# 26S proteasome regulatory subunit RPN5 (RPN5) in Saccharomyces cerevisiae

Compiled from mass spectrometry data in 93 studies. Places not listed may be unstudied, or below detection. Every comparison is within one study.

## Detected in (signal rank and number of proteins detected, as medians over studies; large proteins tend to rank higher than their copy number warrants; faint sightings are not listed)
* meiotic cells — rank 350 of 2600 (1 study)
* cultured cells — rank 600 of 3000 (85 studies, middle half 460 to 790)
* colonies — rank 930 of 2500 (1 study)

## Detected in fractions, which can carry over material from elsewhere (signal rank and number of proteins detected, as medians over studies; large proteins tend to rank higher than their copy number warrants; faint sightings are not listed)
* cultured cells, soluble fraction — rank 470 of 1800 (1 study)
* cultured cells, chromatin — rank 730 of 4300 (2 studies, 730 to 740)
* cultured cells, cytosol — rank 690 of 2600 (1 study)
* cultured cells, crude membranes — rank 800 of 3500 (1 study)
* cultured cells, nucleus — rank 880 of 3300 (1 study)
* cultured cells, insoluble fraction — rank 950 of 3200 (2 studies, 940 to 970)

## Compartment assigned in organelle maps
* proteasome — yeast cells

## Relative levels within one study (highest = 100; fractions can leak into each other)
* fractions of cultured cells: whole 100, crude membranes 54, ER membranes, Rtn1 immunoisolation 28, carbonate-washed membranes 20
* fractions of cultured cells: cytosol 100, 1,000 g pellet 54, 3,000 g pellet 45, 6,000 g pellet 39, down to 78,000 g pellet 21

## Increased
* chromatin fraction of alpha-factor G1-arrested Saccharomyces cerevisiae cells; Zeocin vs untreated, in wild-type cells: 1.3x (n=3)
* Saccharomyces cerevisiae cells; 42 °C for 60 min vs 25 °C, Hsf1-depleted Msn2/4-deleted cells: 1.6x (n=3)
* diploid SK1 budding yeast cells; 10 h vs 0 h in sporulation medium: 1.7x (n=3)
* haploid Saccharomyces cerevisiae cells grown in SCD medium; prior heat shock vs no heat shock, 1 h glucose starvation with antimycin A: 1.5x (n=4)

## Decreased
* wild-type Saccharomyces cerevisiae cells grown in SCD medium; rpn4 deletion vs wild type, both untreated: 1.6x (n=4)
* sucrose gradient fractions of formaldehyde-crosslinked cytoplasmic extracts from Saccharomyces cerevisiae BY4741 cells; 0.45 mM H2O2 (15 min) vs untreated, monosome fraction: 2.8x (n=4)
* sucrose gradient fractions of formaldehyde-crosslinked cytoplasmic extracts from Saccharomyces cerevisiae BY4741 cells; 10 mM 3-AT (15 min) vs untreated, monosome fraction: 4.1x (n=4)

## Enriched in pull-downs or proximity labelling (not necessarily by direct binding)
* GFP-trap pull-downs from Saccharomyces cerevisiae W303 cells; Mcm4-GFP pull-down vs untagged control, both untreated: 5.5x (n=4)

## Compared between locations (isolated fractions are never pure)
* high-speed sedimentation fractions of cross-linked lysate of Saccharomyces cerevisiae cells expressing Myc-tagged Tpk3; pellet vs supernatant fraction, unstressed: 4x lower (n=3)
* Saccharomyces cerevisiae cells expressing Elo3 bait grown in SCD complete medium; Elo3-isolated ER membranes vs whole cell lysate: 2.7x lower (n=3)
* Saccharomyces cerevisiae cells expressing Rtn1 bait grown in SCD complete medium; Rtn1-isolated ER membranes vs whole cell lysate: 2.7x lower (n=3)

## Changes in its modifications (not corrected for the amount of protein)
* S295 phosphorylation (Q12250): Saccharomyces cerevisiae cells grown in SD medium; 8 days of starvation vs exponential growth, both untreated: quantified only in day 8 untreated (n=3)